Gallus gallus GPD1L (Glycerol-3-phosphate dehydrogenase)

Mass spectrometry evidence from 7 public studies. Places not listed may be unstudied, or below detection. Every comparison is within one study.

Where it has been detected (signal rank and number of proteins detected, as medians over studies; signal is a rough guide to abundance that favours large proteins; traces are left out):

- liver: no. 170 of 5300 (1 study)
- brain: no. 820 of 6300 (1 study)
- chondrogenic micromass culture: no. 890 of 5900 (1 study)
- DT40 cells: no. 1500 of 5100 (2 studies, 1300 to 1600)
- breast muscle: no. 880 of 1300 (1 study)
- bursa of Fabricius (Gallus gallus with Reticuloendotheliosis virus): no. 2600 of 5600 (1 study)